# SM 32:1;O2

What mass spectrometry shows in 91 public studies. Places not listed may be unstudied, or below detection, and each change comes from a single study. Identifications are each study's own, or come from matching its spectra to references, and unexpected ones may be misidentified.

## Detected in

blood plasma (Homo sapiens)  9 studies
liver (Mus musculus)  5 studies
blood serum (Homo sapiens)  4 studies
bone marrow-derived macrophages (Mus musculus)  3 studies
blood plasma (Mus musculus)  3 studies
cerebral cortex (Mus musculus)  3 studies
blood plasma (Rattus norvegicus)  3 studies
A549 cells (Homo sapiens)  2 studies
left ventricle (Homo sapiens)  2 studies
MIA PaCa-2 cells (Homo sapiens)  2 studies
C2C12 cells (Mus musculus)  2 studies
ear skin (Mus musculus)  2 studies
peritoneal macrophages (Mus musculus)  2 studies
basal ganglia (Mus musculus)  2 studies
cerebellum (Mus musculus)  2 studies
hippocampus (Mus musculus)  2 studies
hypothalamus (Mus musculus)  2 studies
medulla (Mus musculus)  2 studies
midbrain (Mus musculus)  2 studies
olfactory bulb (Mus musculus)  2 studies
pons (Mus musculus)  2 studies
thalamus (Mus musculus)  2 studies
heart (Mus musculus)  2 studies
cultured cells (Trypanosoma brucei brucei)  2 studies
blood plasma (Bos taurus)  1 study
uterine flush (Bos taurus)  1 study
follicular fluid (Bos taurus)  1 study
duodenum (Canis lupus familiaris)  1 study
ileum (Canis lupus familiaris)  1 study
colon (Canis lupus familiaris)  1 study
rectum (Canis lupus familiaris)  1 study
17CM98 cells (Canis lupus familiaris)  1 study
Abram cells (Canis lupus familiaris)  1 study
Angus cells (Canis lupus familiaris)  1 study
Bliley cells (Canis lupus familiaris)  1 study
C2 cells (Canis lupus familiaris)  1 study
CML10C2 cells (Canis lupus familiaris)  1 study
CML6M cells (Canis lupus familiaris)  1 study
CMT12 cells (Canis lupus familiaris)  1 study
CMT27 cells (Canis lupus familiaris)  1 study
CTAC cells (Canis lupus familiaris)  1 study
Cindy-HSA cells (Canis lupus familiaris)  1 study
D17 cells (Canis lupus familiaris)  1 study
DH82 cells (Canis lupus familiaris)  1 study
Den-HSA cells (Canis lupus familiaris)  1 study
Gracie cells (Canis lupus familiaris)  1 study
HMPOS cells (Canis lupus familiaris)  1 study
Jones cells (Canis lupus familiaris)  1 study
Kinsey cells (Canis lupus familiaris)  1 study
McKinley cells (Canis lupus familiaris)  1 study
Moresco cells (Canis lupus familiaris)  1 study
Nike cells (Canis lupus familiaris)  1 study
OS24 cells (Canis lupus familiaris)  1 study
OSA8 cells (Canis lupus familiaris)  1 study
PARKS cells (Canis lupus familiaris)  1 study
SB cells (Canis lupus familiaris)  1 study
STSA-1 cells (Canis lupus familiaris)  1 study
Tyler1 cells (Canis lupus familiaris)  1 study
Tyler2 cells (Canis lupus familiaris)  1 study
Yamane cells (Canis lupus familiaris)  1 study
skeletal muscle (Danio rerio)  1 study
HEK293 cells (Homo sapiens)  1 study
MDA-MB-468 cells (Homo sapiens)  1 study
SKOV3IP1 cells (Homo sapiens)  1 study
urine (Homo sapiens)  1 study
kidney (Homo sapiens)  1 study
bronchoalveolar lavage fluid (Homo sapiens)  1 study
K562 cells (Homo sapiens)  1 study
tongue (Homo sapiens)  1 study
CD4+ T cells (Homo sapiens)  1 study
Th17 cells (Homo sapiens)  1 study
breast milk (Homo sapiens)  1 study
subcutaneous adipose tissue (Homo sapiens)  1 study
visceral adipose tissue (Homo sapiens)  1 study
jejunum lumen (Homo sapiens)  1 study
liver (Homo sapiens)  1 study
22Rv1 cells (Homo sapiens)  1 study
BE(2) cells (Homo sapiens)  1 study
CHLA-122 cells (Homo sapiens)  1 study
CHLA-15 cells (Homo sapiens)  1 study
HCT116 cells (Homo sapiens)  1 study
HepG2 cells (Homo sapiens)  1 study
prostate cell lines (Homo sapiens)  1 study
stool (Homo sapiens)  1 study
neutrophils (Homo sapiens)  1 study
A375 cells (Homo sapiens)  1 study
A549 cells (Homo sapiens with Rickettsia parkeri)  1 study
HCT116 spheroids (Homo sapiens)  1 study
HT-29 spheroids (Homo sapiens)  1 study
aortic valve (Homo sapiens)  1 study
U2OS cells (Homo sapiens)  1 study
PANC-1 cells (Homo sapiens)  1 study
frontal cortex (Homo sapiens)  1 study
blood (Homo sapiens)  1 study
RCC4 cells (Homo sapiens)  1 study
HT-1080 cells (Homo sapiens)  1 study
adipocyte spheroids (Homo sapiens)  1 study
white adipose tissue (Homo sapiens)  1 study
juvenile whole animal (Metacarcinus magister)  1 study
adrenal gland (Mus musculus)  1 study
brain (Mus musculus)  1 study
brown adipose tissue (Mus musculus)  1 study
kidney (Mus musculus)  1 study
skeletal muscle (Mus musculus)  1 study
small intestine (Mus musculus)  1 study
testis (Mus musculus)  1 study
white adipose tissue (Mus musculus)  1 study
cecal contents (Mus musculus)  1 study
proximal small intestine (Mus musculus)  1 study
distal small intestine (Mus musculus)  1 study
gastric antrum (Mus musculus)  1 study
gastric corpus (Mus musculus)  1 study
retina (Mus musculus)  1 study
lung airways (Mus musculus)  1 study
blood serum (Mus musculus)  1 study
blood serum (Mus musculus with Toxoplasma gondii)  1 study
adipose tissue (Mus musculus)  1 study
inguinal adipose tissue (Mus musculus)  1 study
perigonadal adipose tissue (Mus musculus)  1 study
lung (Mus musculus)  1 study
liver tumor (Mus musculus)  1 study
CD8+ T cells (Mus musculus)  1 study
mPDAC1 cells (Mus musculus)  1 study
pancreatic cancer cells (Mus musculus)  1 study
cultured cells (Mycoplasma mycoides)  1 study
blood serum (Rattus norvegicus)  1 study
hippocampus (Rattus norvegicus)  1 study
heart (Rattus norvegicus)  1 study
kidney (Rattus norvegicus)  1 study
lung (Rattus norvegicus)  1 study
liver (Rattus norvegicus)  1 study
brown adipose tissue (Rattus norvegicus)  1 study
white adipose tissue (Rattus norvegicus)  1 study
optic tectum (Xenopus laevis)  1 study

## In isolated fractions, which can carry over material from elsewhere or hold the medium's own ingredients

culture medium (Cricetulus griseus)  1 study
blood plasma, HDL (Homo sapiens)  1 study
frontal cortex, extracellular vesicles (Homo sapiens)  1 study
gastric antrum, isolated glands (Mus musculus)  1 study
gastric corpus, isolated glands (Mus musculus)  1 study
endothelial cells, extracellular vesicles (Mus musculus)  1 study
skeletal muscle, mitochondria (Mus musculus)  1 study

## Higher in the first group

human A375 melanoma cells | vemurafenib-resistant vs parental | 2.2x (n=4)
tricuspid aortic valve tissue from female patients with fibro-calcific aortic valve disease | fibrotic vs mildly diseased section | 3.7x (n=6)
tricuspid aortic valve tissue from female patients with fibro-calcific aortic valve disease | calcific vs mildly diseased section | 4.5x (n=6)
tricuspid aortic valve tissue from male patients with fibro-calcific aortic valve disease | calcific vs mildly diseased section | 2.6x (n=8)
bicuspid aortic valve tissue from female patients with fibro-calcific aortic valve disease | calcific vs mildly diseased section | 3.8x (n=4)
bicuspid aortic valve tissue from male patients with fibro-calcific aortic valve disease | calcific vs mildly diseased section | 2.5x (n=4)
plasma of female mice with experimental autoimmune encephalomyelitis | lauric acid-rich diet vs normal chow, both with vehicle | 7.8x (n=9)
blood plasma of B16F10 melanoma-bearing C57BL/6 mice | low vs high oleic acid diet, both with vehicle | 1.8x (n=6)
liver of 8-10 week old male C57BL/6J mice | Fads2 knockout vs wild type | 2x (n=3)
liver of Ldlr-/- mice fed a high-fat diet | myriocin vs no myriocin, both on cis unsaturated high-fat diet | 1.8x (n=9)
liver of Ldlr-/- mice fed a high-fat diet | myriocin vs no myriocin, both on trans unsaturated high-fat diet | 1.6x (n=9)

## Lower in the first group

human A549 lung cancer cells | 10 µM fumonisin B1 vs vehicle | 2.1x (n=3)
plasma of Ldlr-/- mice fed a 60% high-fat diet for 16 weeks | myriocin vs no myriocin, both on cis-unsaturated high-fat diet | 1.6x (n=5)
blood plasma of Ldlr-/- mice fed a high-fat diet | trans fat high-fat diet vs cis fat high-fat diet | 1.6x (n=10)
ear skin of mice at 10 weeks of age | Spade vs wild type at 10 weeks | 1.5x (n=3)
spent culture medium of human Huh7 cells grown in delipidated medium | elaidate-d17 vs ethanol vehicle | 1.9x (n=3)
human MDA-MB-468 breast cancer cells | 370 µM homocysteine for 48 h vs 100 µM methionine at 0 h | 1.7x (n=4)

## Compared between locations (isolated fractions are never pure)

Mus musculus | bone marrow-derived macrophages vs resident peritoneal macrophages | 3.1x higher (n=6)
brain regions of 92-week-old wild-type C57BL/6N mice | cerebellum vs cerebral cortex | 1.9x higher (n=16)
Mus musculus | gastric corpus vs gastric antrum | 1.6x higher (n=6)